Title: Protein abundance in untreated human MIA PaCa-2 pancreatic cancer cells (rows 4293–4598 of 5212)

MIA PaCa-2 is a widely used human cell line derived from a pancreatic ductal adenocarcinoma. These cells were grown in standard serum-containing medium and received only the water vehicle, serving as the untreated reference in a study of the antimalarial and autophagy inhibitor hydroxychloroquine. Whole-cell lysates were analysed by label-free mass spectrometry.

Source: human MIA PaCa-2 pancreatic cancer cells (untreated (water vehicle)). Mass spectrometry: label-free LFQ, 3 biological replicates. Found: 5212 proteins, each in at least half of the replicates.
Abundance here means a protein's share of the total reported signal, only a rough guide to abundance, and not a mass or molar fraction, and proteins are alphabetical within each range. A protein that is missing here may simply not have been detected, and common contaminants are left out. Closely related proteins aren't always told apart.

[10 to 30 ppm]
- ACBD5
- ACTR5
- AFG2B
- AGGF1
- ALAS1
- ALG6
- ANAPC2
- ANO6
- AP3M2
- AP5S1
- ARK2N
- ARLN
- ASCC1
- ATF7IP
- ATP2C1
- ATPAF2
- BAZ2A
- BCR
- BLOC1S1
- BLTP3A
- BOD1L1
- BRD8
- C8orf82
- CCDC88A
- CCNA2
- CDCA8
- CDK5RAP1
- CDYL
- CEP170B
- CEP97
- CGAS
- CHAF1A
- CIZ1
- CKB
- CLASP2
- CLK4
- CLN3
- CLP1
- CMTR2
- CNOT4
- COMMD1
- COMMD10
- COMMD2
- COQ10B
- COX19
- CPD
- CPNE7
- CPTP
- CRTC1
- CRTC2
- CSNK1G2
- CWC22
- CXXC1
- CYBC1
- DCAF11
- DCP1B
- DENND5B
- DERL2
- DHX33
- DIAPH3
- DNAAF2
- DNAJC1
- DNAJC10
- DNAJC21
- DNTTIP1
- DPCD
- DSN1
- DYM
- EARS2
- EHBP1
- ELMO2
- ELOA
- ELP5
- ENG
- EOGT
- EP300
- EP400
- ESS2
- EZH2
- FAM118B
- FAM120B
- FAM91A1
- FANCA
- FIBP
- FNBP4
- FNDC3A
- FNTB
- FOXRED1
- FPGT
- FRA10AC1
- FRYL
- GATC
- GJC1
- GK/GK3
- GOLGA1
- GOLGA7
- GPSM1
- GPT2
- GRK6
- GRPEL2
- GUF1
- HABP4
- HAUS8
- HDAC4
- HELZ2
- HERC1
- HERC2
- HFE
- HMG20A
- HSPA13
- HUS1
- IBA57
- IFIT1
- INCENP
- INTS1
- INTS10
- INTS4
- INTS5
- INTS9
- IPO13
- IRF2BPL
- IRS1
- ITGAV
- KAT2A
- KAT8
- KATNB1
- KHDC4
- KIDINS220
- KIF15
- KIF1A
- KIF21A
- KIRREL1
- LEMD2
- LEMD3
- LENG8
- LENG9
- LGALS3BP
- LGALSL
- LIX1L
- LRRC57
- LYRM2
- MALT1
- MAN1B1
- MAP2K7
- MCM3AP
- MEAF6
- MED17
- MED21
- MED25
- MED29
- MED7
- MFN1
- MFSD10
- MIB1
- MIOS
- MMP24OS
- MRPL30
- MSMO1
- MTCL2
- MTERF3
- MTHFR
- MTHFSD
- MVB12A
- MYEF2
- MYO1E
- NAA38
- NAGLU
- NANP
- NARS2
- NCAPG2
- NDUFA11
- NDUFA12
- NDUFA2
- NDUFB4
- NDUFS5
- NECAP1
- NECTIN2
- NEU1
- NFKBIA
- NGEF
- NHEJ1
- NISCH
- NME3
- NME7
- NOS1AP
- NOTCH2
- NSMCE1
- NT5DC2
- NUDT4B/NUDT4
- OARD1
- OCLN
- OS9
- OXLD1
- PAAF1
- PANK2
- PANK3
- PARS2
- PAXX
- PCLAF
- PCNT
- PDCD2
- PDPK1/PDPK2P
- PDSS2
- PFKFB2
- PHC2
- PHF10
- PHF14
- PHF2
- PHKA2
- PIMREG
- PIP4P1
- PISD
- PLAU
- PLCG2
- PLEKHF1
- PLIN2
- PLS1
- PLXNB2
- POFUT2
- POLG2
- POLR2K
- POLR3D
- PPIL2
- PPP1R14A
- PPP6R2
- PRUNE1
- PTPRA
- RASA2
- RBCK1
- RBIS
- RBM12B
- RBM5
- RBM6
- RBMXL1
- REPS1
- RFT1
- RFX5
- RMC1
- RNF138
- RNF31
- RRM2B
- SCAF1
- SCAF11
- SCML2
- SDR39U1
- SH3PXD2B
- SHARPIN
- SIPA1L2
- SIRT1
- SIRT2
- SLC12A4
- SLC25A15
- SLC25A19
- SLCO4A1
- SMURF2
- SPATA20
- SPECC1
- SPNS1
- STAT2
- STAT6
- STK10
- STK11IP
- STK25
- SUN2
- SYF2
- TAF9B
- TANC2
- TBCEL
- TENT4B
- TEX264
- TLE5
- TLK1
- TLK2
- TM9SF1
- TMEM177
- TMX4
- TNFRSF10B
- TRAM1
- TRAPPC11
- TRAPPC6B
- TRIM24
- TRIM27
- TSC2
- TSC22D2
- TSC22D4
- TSR2
- TUBGCP4
- USP16
- USP25
- USP32
- VPS50
- VTI1B
- WASF1
- WASH6P
- WASHC3
- WDR45
- WDR54
- WRAP53
- XPC
- YIF1B
- ZC3H13
- ZNF148
- ZNF460
- ZNF574
- ZNF830
- ZWILCH